**Sus scrofa XP_005661704.1 (septin-8 isoform X7)**

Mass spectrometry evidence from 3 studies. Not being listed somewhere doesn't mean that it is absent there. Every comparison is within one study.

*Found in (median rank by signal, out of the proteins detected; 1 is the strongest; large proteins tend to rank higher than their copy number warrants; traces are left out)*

  muscle satellite cells  #470 of 2700 (1 study)
  heart  #1100 of 1700 (1 study)
  skeletal muscle  #1400 of 2100 (1 study)